b4galt1l Beta-1,4-galactosyltransferase, Danio rerio [C1KH59]

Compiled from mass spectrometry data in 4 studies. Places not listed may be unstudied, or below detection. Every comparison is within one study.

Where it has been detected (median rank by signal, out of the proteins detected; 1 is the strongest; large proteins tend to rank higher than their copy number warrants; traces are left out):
- embryo | #2400 of 3800 (1 study)
- liver | #3400 of 5200 (1 study)
- larval trunk | #4500 of 6800 (1 study)

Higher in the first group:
- day 28 (late stationary phase) vs day 4 (early exponential phase) — zebrafish PAC2 embryonic cell line cultured cells — 1.6× (n=3)